Canis lupus T-complex protein 1 subunit alpha (TCP1)

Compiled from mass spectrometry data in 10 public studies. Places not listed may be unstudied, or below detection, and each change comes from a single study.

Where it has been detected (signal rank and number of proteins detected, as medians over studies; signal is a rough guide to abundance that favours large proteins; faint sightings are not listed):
SI-6 cells (Canis lupus familiaris with Influenza A virus) [#95 of 1300 (1 study)]
MDCK cells (Canis lupus familiaris with Influenza A virus) [#100 of 1300 (1 study)]
mammary tumor [#250 of 2000 (1 study)]
endothelial colony-forming cells [#470 of 7200 (1 study)]

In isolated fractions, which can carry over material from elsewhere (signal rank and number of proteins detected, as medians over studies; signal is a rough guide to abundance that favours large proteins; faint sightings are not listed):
dog uterine stromal cells, extracellular vesicles [#200 of 2200 (1 study)]
MDCK cells, extracellular vesicles [#130 of 680 (2 studies)]
adipose-derived mesenchymal stem cells, culture medium [#140 of 580 (2 studies, 97 to 190)]
jejunum, mucus [#710 of 3500 (1 study)]
distal colon, mucus [#760 of 3600 (1 study)]
proximal colon, mucus [#740 of 3200 (1 study)]
duodenum, mucus [#810 of 3300 (1 study)]
ileum, mucus [#890 of 3100 (1 study)]

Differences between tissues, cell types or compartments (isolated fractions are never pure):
pooled cerebrospinal fluid from dogs; SEC fraction 3 vs SEC fraction 5: 9.8× higher (n=3)